BP3699 GntR family transcriptional regulator in Bordetella pertussis

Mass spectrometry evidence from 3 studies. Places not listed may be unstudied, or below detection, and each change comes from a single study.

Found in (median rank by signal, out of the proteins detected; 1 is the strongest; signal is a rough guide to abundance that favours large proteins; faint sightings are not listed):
cultured cells; no. 960 of 1900 (2 studies, 780 to 1200)

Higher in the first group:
iron-depleted vs iron-replete medium, hfq mutant [Bordetella pertussis Tohama I cultured in Steiner-Scholte medium]: 2.6× (n=4)

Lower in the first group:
50 mM MgSO4 modulating conditions vs non-modulating conditions, in wild type [Bordetella pertussis Tohama I cells grown in Stainer-Scholte medium]: 2.2× (n=5)